# RPS4 – Small ribosomal subunit protein eS4, Oryza sativa

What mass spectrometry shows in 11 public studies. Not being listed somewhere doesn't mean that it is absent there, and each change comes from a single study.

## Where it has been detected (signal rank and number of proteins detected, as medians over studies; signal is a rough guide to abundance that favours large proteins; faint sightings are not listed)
• seed  rank 66 of 6000 (1 study)
• cultured cells  rank 75 of 1900 (1 study)
• leaf  rank 320 of 4500 (8 studies, middle half 200 to 640)
• leaf (Oryza sativa with Magnaporthe oryzae)  rank 250 of 2300 (1 study)
• seedling  rank 610 of 4200 (1 study)
• shoot  rank 1900 of 4300 (1 study)
• shoot (Oryza sativa with Rhizoctonia solani)  rank 2100 of 4300 (1 study)

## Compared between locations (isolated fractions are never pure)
• seed vs leaf [Oryza sativa]: 2.2x higher (n=3)